**CHLRE_06g292550v5 (Serine/threonine-protein phosphatase), Chlamydomonas reinhardtii**

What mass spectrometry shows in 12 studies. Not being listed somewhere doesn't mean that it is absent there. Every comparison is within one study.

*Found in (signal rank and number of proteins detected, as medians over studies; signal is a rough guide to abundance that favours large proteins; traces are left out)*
• cultured cells [rank 860 of 2700 (10 studies, middle half 710 to 1000)]

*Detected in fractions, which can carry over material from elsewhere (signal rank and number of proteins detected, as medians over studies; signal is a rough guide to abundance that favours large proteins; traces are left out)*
• cultured cells, cilia [rank 120 of 820 (1 study)]
• cilia [rank 220 of 1100 (1 study)]